== TMPRSS13 Transmembrane protease serine 13, Homo sapiens [Q9BYE2] ==

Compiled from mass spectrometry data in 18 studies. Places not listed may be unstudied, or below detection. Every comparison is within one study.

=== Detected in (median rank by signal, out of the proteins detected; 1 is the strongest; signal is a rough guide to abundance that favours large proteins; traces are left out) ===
TEX cells | #53 of 6800 (1 study)
thyroid | #460 of 2200 (1 study)
hESC-derived organoids | #1000 of 7200 (1 study)
adrenal gland | #1200 of 3600 (1 study)
prostate | #1100 of 2500 (1 study)
intermediate monocytes | #1800 of 4100 (1 study)
tonsil | #1300 of 2200 (1 study)
stratum corneum | #1900 of 3500 (1 study)
brain | #2000 of 3800 (1 study)
skin | #2200 of 3400 (1 study)
iPSC-derived cardiomyocytes | #5000 of 11000 (1 study)
skin organoid epidermis | #4800 of 7100 (1 study)
NCI-H660 cells | #6300 of 9500 (1 study)

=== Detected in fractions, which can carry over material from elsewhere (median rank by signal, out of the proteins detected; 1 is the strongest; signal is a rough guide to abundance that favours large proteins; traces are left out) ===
YTS-1 cells, extracellular vesicles | #1 of 410 (1 study)
AsPC-1 cells, culture medium | #6 of 1300 (1 study)
PANC-1 cells, culture medium | #31 of 1600 (1 study)
nasal epithelial cells, mucus | #1100 of 4000 (1 study)

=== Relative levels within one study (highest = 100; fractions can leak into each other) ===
T47D cells 100, BT-20 cells 70, HCC1419 cells 58, MCF7 cells 53, down to CAL-51 cells 40

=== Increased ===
human iPSC-derived patterned motor neurons | differentiation time point 10 vs time point 1 | 3.8× (n=2)
skin tape strips from adults with moderate-to-severe atopic dermatitis, abrocitinib arm | abrocitinib 4 weeks vs before treatment, lesional skin | 2.1× (n=11)

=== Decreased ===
induced hepatocytes differentiated from human iPSCs in culture vs human induced pluripotent stem cells | induced hepatocytes vs iPSCs, both control | 1.6× (n=5)
human NCI-H660 cells | compound T (48 h) vs DMSO | 1.5× (n=3)
human SW1222 colorectal cancer cells | acidic pH 6.4 vs pH 7.4, both in hypoxia | 1.8× (n=3)

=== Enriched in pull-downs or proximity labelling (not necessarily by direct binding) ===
anti-GFP pull-downs from human MCF-7 cells overexpressing GFP-tagged proteins vs anti-GFP pull-downs from human MCF-7 cells overexpressing GFP | GFP-TSPN6 pull-down vs GFP alone | quantified only in GFP-TSPN6 (n=4)

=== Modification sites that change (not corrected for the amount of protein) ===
S70 phosphorylation (Q9BYE2): human NCI-H358 lung cancer cells | MRTX1257 (24 h) vs DMSO | 1.3× higher (n=4)